## Maternal DEHP exposure and steroids in the brain of male fetal rats

Pregnant Sprague-Dawley rats on a control diet were exposed to di(2-ethylhexyl) phthalate (DEHP), a plasticizer with anti-androgenic effects on the developing male. Brains of their male fetuses were compared with those from unexposed dams. A targeted panel measured steroid hormones and mono(2-ethylhexyl) phthalate (MEHP), the main metabolite of DEHP.

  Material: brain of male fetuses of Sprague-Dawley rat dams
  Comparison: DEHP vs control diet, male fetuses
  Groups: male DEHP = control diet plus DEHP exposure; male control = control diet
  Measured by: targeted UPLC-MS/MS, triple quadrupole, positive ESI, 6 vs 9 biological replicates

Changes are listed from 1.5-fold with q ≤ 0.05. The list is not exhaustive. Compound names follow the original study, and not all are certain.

Of 15 compounds compared, 1 was higher and none lower in “male DEHP” than in “male control”.

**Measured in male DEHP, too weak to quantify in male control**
  Mono(2-ethylhexyl) phthalate | 6/6 replicates

MEHP appeared in male fetal brains after maternal DEHP exposure and was not detected in controls. No steroid on the panel passed the test for a difference between the groups.